PF3D7_0523300 (Cytochrome c oxidase subunit ApiCOX18, putative), Plasmodium falciparum

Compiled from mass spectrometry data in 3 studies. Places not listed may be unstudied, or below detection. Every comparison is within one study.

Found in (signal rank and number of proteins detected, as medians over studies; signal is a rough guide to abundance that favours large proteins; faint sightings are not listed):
* gametocytes; no. 980 of 4300 (1 study)
* cultured cells; no. 1800 of 3800 (2 studies, 1400 to 2100)

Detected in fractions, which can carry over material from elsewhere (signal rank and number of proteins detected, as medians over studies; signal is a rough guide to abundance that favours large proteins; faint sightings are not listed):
* gametocytes, 35-45% sucrose fraction; no. 190 of 1700 (1 study)
* gametocytes, 45-60% sucrose fraction; no. 340 of 1700 (1 study)

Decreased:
* GD1 knockout vs wild type, day 5 [Plasmodium falciparum gametocytes in cultured human red blood cells]: 2× (n=5)